Title: Mus musculus Dock4, Dedicator of cytokinesis protein 4

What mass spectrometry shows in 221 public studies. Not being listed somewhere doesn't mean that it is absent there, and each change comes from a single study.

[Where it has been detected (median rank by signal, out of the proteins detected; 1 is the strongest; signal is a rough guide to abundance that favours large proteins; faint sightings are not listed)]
  glomeruli: no. 560 of 9700 (1 study)
  NSC-34 cells: no. 680 of 6300 (1 study)
  cortical astrocytes: no. 1200 of 6500 (1 study)
  hippocampal CA pyramidal cell layer: no. 960 of 3800 (1 study)
  N9 microglia: no. 1300 of 6300 (1 study)
  thalamus: no. 1600 of 8800 (1 study)
  liver sinusoidal endothelial cells: no. 1500 of 6500 (1 study)
  hippocampus: no. 1300 of 4300 (37 studies, middle half 960 to 1800)
  MH22a cells: no. 1700 of 6300 (1 study)
  Hepa 1-6 cells: no. 1900 of 7800 (1 study)
  forebrain: no. 1900 of 7600 (1 study)
  kidney glomerulus: no. 2100 of 8800 (1 study)
  cortical neurons (Mus musculus with West Nile virus): no. 1600 of 4800 (1 study)
  prefrontal cortex: no. 1800 of 5600 (4 studies, 910 to 2400)
  hippocampal graft (Homo sapiens with Mus musculus): no. 2100 of 7600 (1 study)
  cardiac outflow tract: no. 2000 of 6200 (1 study)
  hippocampal slice culture: no. 1100 of 1800 (1 study)
  striatum: no. 2000 of 5700 (7 studies, 600 to 2900)
  dentate gyrus: no. 1700 of 3800 (2 studies, 1400 to 1900)
  cerebral cortex: no. 2200 of 6600 (9 studies, middle half 1800 to 3500)
  brain: no. 2000 of 5600 (36 studies, middle half 1200 to 2700)
  lung: no. 2200 of 6300 (14 studies, middle half 1500 to 2200)
  dentate gyrus granule cell layer: no. 1800 of 3700 (1 study)
  alveolar macrophages: no. 1800 of 4000 (1 study)
  olfactory bulb: no. 2100 of 5200 (2 studies, 1500 to 2700)
  bEnd.3 cells: no. 2100 of 5300 (2 studies, 1400 to 2800)
  glomerulus: no. 2100 of 5100 (4 studies, 1500 to 3600)
  calvarial osteoblasts: no. 2000 of 4800 (1 study)
  microglia: no. 2300 of 6100 (8 studies, middle half 1900 to 2600)
  hippocampal neurons: no. 2600 of 7300 (2 studies, 1900 to 3300)
  induced regulatory T cells: no. 1900 of 3800 (1 study)
  liver endothelial cells: no. 2000 of 4100 (1 study)
  Neuro-2a cells: no. 2700 of 7200 (2 studies, 2400 to 3100)
  cerebellum: no. 2600 of 6300 (6 studies, 1700 to 4100)
  podocytes: no. 2400 of 5500 (2 studies, 340 to 4400)
  inhibitory forebrain neurons: no. 2000 of 3800 (1 study)
  IMG microglial cells: no. 3000 of 8100 (1 study)
  subcutaneous adipose tissue: no. 3100 of 8700 (1 study)
  frontal cortex: no. 2500 of 5400 (2 studies, 2400 to 2600)
  bone marrow-derived macrophages: no. 2700 of 6400 (4 studies, 1400 to 4200)
  visceral adipose tissue: no. 3200 of 8700 (1 study)
  nucleus accumbens: no. 2600 of 5400 (1 study)
  cultured hippocampal neurons: no. 2500 of 4400 (1 study)
  cortico-hippocampal neurons: no. 2300 of 3800 (1 study)
  embryo head: no. 3300 of 7400 (1 study)
  midbrain: no. 2700 of 5100 (1 study)
  cortex: no. 2800 of 5400 (2 studies, 2600 to 3100)
  kidney: no. 3200 of 7000 (4 studies, 2500 to 5600)
  liver: no. 3200 of 6500 (20 studies, middle half 2900 to 4000)
  brown adipose tissue: no. 3300 of 7000 (2 studies, 3100 to 3500)
  MutuDC cells: no. 3200 of 6400 (1 study)
  ovary: no. 3600 of 7900 (1 study)
  brain endothelial cells: no. 3000 of 5500 (3 studies, 1600 to 3100)
  retina: no. 3200 of 6100 (3 studies, 2900 to 3500)
  spinal cord macrophages: no. 3800 of 8400 (1 study)
  cultured microglia: no. 3500 of 7000 (1 study)
  spleen: no. 3700 of 7800 (6 studies, 2100 to 5000)
  cortical neurons: no. 3400 of 5900 (4 studies, 1700 to 3800)
  splenic red pulp macrophages: no. 3600 of 6400 (1 study)
  hypothalamus: no. 3800 of 6700 (2 studies, 3200 to 4300)
  liver-recruited macrophages: no. 3200 of 4600 (1 study)
  astrocytes: no. 3900 of 6800 (2 studies, 3300 to 4500)
  spinal cord neural stem cells: no. 3600 of 5400 (1 study)
  primary neurons: no. 4900 of 9200 (1 study)
  preosteoclasts: no. 3800 of 5600 (1 study)
  colon: no. 4800 of 8800 (1 study)
  cardiomyocytes: no. 3800 of 5500 (1 study)
  large intestine: no. 4400 of 7300 (1 study)
  J774A.1 cells: no. 4000 of 5900 (1 study)
  skeletal muscle: no. 4600 of 7500 (2 studies, 3500 to 5700)
  subcutaneous white adipose tissue: no. 4300 of 6100 (1 study)
  hepatocytes: no. 5000 of 7700 (2 studies, 4800 to 5100)
  stomach: no. 4800 of 7100 (1 study)
  thoracic aorta: no. 5200 of 7900 (1 study)
  pancreatic cancer cells: no. 4900 of 7100 (1 study)
  gonadal white adipocytes: no. 5200 of 7600 (1 study)
  bone marrow: no. 5200 of 7600 (2 studies, 4300 to 6200)
  hepatoma cells: no. 5800 of 8600 (1 study)
  embryonic fibroblasts: no. 6200 of 8800 (3 studies, 3600 to 6200)

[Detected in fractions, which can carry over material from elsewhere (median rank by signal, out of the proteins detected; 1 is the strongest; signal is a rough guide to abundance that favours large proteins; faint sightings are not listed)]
  brain, membranes: no. 340 of 4300 (2 studies)
  cerebral cortex, synaptoneurosomes: no. 580 of 8600 (1 study)
  hippocampus, FACS-sorted mossy fiber synaptosomes: no. 470 of 2400 (1 study)
  small intestinal epithelial cells, membranes: no. 1100 of 6400 (1 study)
  dermal microvascular endothelial cells, extracellular vesicles: no. 820 of 3300 (1 study)
  brain, synaptoneurosomes: no. 1000 of 4300 (1 study)
  hippocampus, synaptosomes: no. 1300 of 6400 (2 studies, 770 to 1800)
  brain, synaptic vesicles: no. 900 of 3100 (1 study)
  cerebral cortex, synaptosomes: no. 1100 of 4800 (1 study)
  hippocampus, cytosol: no. 2100 of 7800 (1 study)
  lung, nuclear extract: no. 2100 of 7400 (1 study)

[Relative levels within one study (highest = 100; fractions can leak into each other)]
  podocytes 100, glomerular endothelial cells 1, mesangial cells 1
  brain 100, liver 51, kidney 47
  microglia 100, cultured microglia 75, BV-2 cells 9
  brain 100, liver 46, kidney 44
  lung 100, brain 95, spleen 66, liver 50, down to heart 20
  hippocampus 100, septum 80, cerebellum 48, striatum 47, down to tectum 36

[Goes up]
  Compound 27 Elovl1 inhibitor (7 days) vs vehicle [membrane fraction of bone marrow cells from INR leukemic mice co-cultured with bone marrow endothelial cells]: 1.6-fold (n=3)
  4 weeks vs 1 week of age [brain of C57BL/6J mice]: 1.5-fold (n=9)
  interleukin-4 (24 h) vs untreated, in wild type cells [immortalized adult-derived mouse microglial (IMG) cells]: 1.6-fold (n=3)
  LPS (24 h) vs untreated, in MARCKS knockout cells [immortalized mouse macrophages with CRISPR MARCKS knockout]: 7-fold (n=3)
  Foxn1 overexpression vs GFP control, both in normoxia [cultured mouse keratinocytes co-cultured with dermal fibroblasts]: 1.9-fold
  p62 T352A knock-in vs p62 wild type, both with hepatocyte Atg7 knockout [cytoplasmic fraction of livers from 3-month-old C57BL/6 mice]: 1.6-fold
  imiquimod with vehicle gel vs vehicle gel only [back skin of adult mice]: 1.5-fold (n=6)

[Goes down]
  DSS colitis day 80 vs healthy [decellularized extracellular matrix of colon from mice]: 1.8-fold (n=5)
  liver-specific Lonp1 knockout vs wild type [liver of mice]: 2.1-fold (n=3)
  hepatocyte-specific Atg7 knockout vs control [cytoplasmic fraction of livers from 3-month-old C57BL/6 mice]: 1.6-fold
  bleomycin-induced fibrosis at day 28 vs healthy day 0 [lung tissue of mice]: 1.6-fold (n=4)
  450 mOsm/l medium vs 350 mOsm/l control, both at 37 °C [quiescent primary lung fibroblasts from mice, grown to confluence in culture]: 1.9-fold (n=2)
  32 °C vs 37 °C, both in 350 mOsm/l medium [quiescent primary lung fibroblasts from mice, grown to confluence in culture]: 1.9-fold (n=2)
  APP NL-G-F knock-in vs wild type, 12 months old [CD11b-positive microglia isolated from cerebrum of mice]: 1.6-fold (n=3)

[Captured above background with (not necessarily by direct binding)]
  PSD95 turboID vs cytosolic turboID [streptavidin pull-downs of biotinylated proteins from mouse cortical neurons]: 3.6-fold (n=2)
  PSD95 turboID vs no turboID [streptavidin pull-downs of biotinylated proteins from mouse cortical neurons]: 3.8-fold (n=2)
  PSD95 intrabody-TurboID vs control TurboID, wild-type mice, 1 month [biotinylated proteins captured from hippocampal CA1 pyramidal neurons of mice]: 3.2-fold (n=4)
  PSD95 intrabody-TurboID vs control TurboID, AppNL-G-F mice, 1 month [biotinylated proteins captured from hippocampal CA1 pyramidal neurons of mice]: 2.8-fold (n=4)
  PSD95 intrabody-TurboID vs control TurboID, wild-type mice, 6 months [biotinylated proteins captured from hippocampal CA1 pyramidal neurons of mice]: 2.8-fold (n=4)
  PSD95 intrabody-TurboID vs control TurboID, AppNL-G-F mice, 6 months [biotinylated proteins captured from hippocampal CA1 pyramidal neurons of mice]: 2.4-fold (n=4); this study has 4 more such comparisons
  BIN1 isoform 1-TurboID vs cytosolic TurboID proximity labeling [streptavidin pull-downs of TurboID-biotinylated proteins from mouse N2a neuroblastoma cells stably expressing TurboID, labelled with 50 µM biotin for 30 min]: 2.4-fold (n=3)
  PSD-targeted TurboID vs no TurboID [streptavidin pull-downs from somatosensory cortex of Tlx3-Cre mice (layer 5 IT neurons)]: 4.8-fold (n=2)
  PSD-targeted TurboID vs cytoplasmic TurboID [streptavidin pull-downs from somatosensory cortex of Tlx3-Cre mice (layer 5 IT neurons)]: 3.4-fold (n=3)
  PSD-targeted TurboID vs no TurboID [streptavidin pull-downs from somatosensory cortex of Sim1-Cre mice (layer 5 PT neurons)]: quantified only in Sim1 PSD (n=2)

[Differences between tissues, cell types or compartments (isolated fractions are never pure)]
  dentate gyrus granule cells vs CA pyramidal cells [Mus musculus]: 2.3-fold lower (n=2)
  dorsal spinal cord vs dorsal root ganglia [Mus musculus]: 2-fold higher (n=6)
  hippocampus vs cerebral cortex [Mus musculus]: 2.4-fold higher (n=16)
  kidney vs brain [Mus musculus]: 2.2-fold lower (n=2)
  kidney vs brain [Mus musculus]: 2.3-fold lower (n=2)
  kidney vs liver, ZT10 [Mus musculus nuclear extract]: 1.7-fold lower (n=3)
  liver vs brain [Mus musculus]: 1.9-fold lower (n=2)
  liver vs brain [Mus musculus]: 2.2-fold lower (n=2)
  lung vs liver, ZT7 [Mus musculus nuclear extract]: 2.2-fold higher (n=3)
  lung vs liver, ZT10 [Mus musculus nuclear extract]: 3.1-fold higher (n=3)
  podocytes vs endothelial cells [Mus musculus]: 80-fold higher (n=5)

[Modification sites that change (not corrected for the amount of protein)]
  S1623 phosphorylation (P59764): BCNU and auranofin (2 h) vs untreated, both stimulated with insulin [3T3-L1 adipocytes differentiated in culture from fibroblasts]: 2.1-fold higher (n=4)
  S1709 phosphorylation (P59764): dexamethasone vs untreated, both insulin-stimulated [mouse 3T3-L1 adipocytes differentiated in culture]: 2.4-fold lower (n=4)
  S1709 phosphorylation (P59764): dexamethasone vs untreated, both unstimulated [mouse 3T3-L1 adipocytes differentiated in culture]: 3.2-fold lower (n=4)
  S1713 phosphorylation (P59764): pilocarpine-induced status epilepticus vs mock treatment, both 4 h after, diazepam given to both [hippocampus of adult male C57BL/6N mice]: 1.6-fold higher (n=4)
  S1726 phosphorylation (P59764): TrkC D240A;D242A knock-in vs wild type [cortex of 4-6 week-old mice]: 1.4-fold higher (n=4)
  S1726 phosphorylation (P59764): high KCl (56 mM, 5 min) vs low KCl (5.6 mM, 5 min) [cultured hippocampal neurons from mouse embryos (DIV21)]: 1.5-fold lower (n=4)
  S1759 phosphorylation (P59764): chronic insulin vs untreated, both insulin-stimulated [mouse 3T3-L1 adipocytes differentiated in culture]: 2-fold lower (n=4)
  S1759 phosphorylation (P59764): dexamethasone vs untreated, both insulin-stimulated [mouse 3T3-L1 adipocytes differentiated in culture]: 3.8-fold lower (n=4)
  S1759 phosphorylation (P59764): dexamethasone vs untreated, both unstimulated [mouse 3T3-L1 adipocytes differentiated in culture]: 3.2-fold lower (n=4)
  S1759 phosphorylation (P59764): TNF vs untreated, both unstimulated [mouse 3T3-L1 adipocytes differentiated in culture]: 1.6-fold lower (n=4)
  S1759 phosphorylation (P59764): pilocarpine-induced status epilepticus vs mock treatment, both 4 h after, diazepam given to both [hippocampus of adult male C57BL/6N mice]: 1.4-fold lower (n=4)
  S1776 phosphorylation (P59764): pilocarpine-induced status epilepticus vs mock treatment, both 4 h after, diazepam given to both [hippocampus of adult male C57BL/6N mice]: 1.4-fold lower (n=4)
  S1778 phosphorylation (P59764): pilocarpine-induced status epilepticus vs mock treatment, both 4 h after, diazepam given to both [hippocampus of adult male C57BL/6N mice]: 1.3-fold lower (n=4)
  S1824 phosphorylation (P59764): 72 h of epiblast-like cell induction vs untreated [mouse embryonic stem cells (E14TG2a) differentiated towards epiblast-like cells]: 2.5-fold lower (n=4)
  T1911 phosphorylation (P59764): dexamethasone vs untreated, both insulin-stimulated [mouse 3T3-L1 adipocytes differentiated in culture]: 1.6-fold lower (n=4)
  T1911 phosphorylation (P59764): HBSS starvation (1 h) vs fed DMEM, in ULK1-re-expressing cells [ULK1/ULK2 double knockout mouse embryonic fibroblasts]: 1.5-fold lower (n=5)
  Y167 phosphotyrosine (P59764): Fgfr2 lacking exon 18 vs full-length Fgfr2 [mouse NMuMG mammary epithelial cells stably expressing the indicated construct]: quantified only in Fgfr2-dE18 (n=3)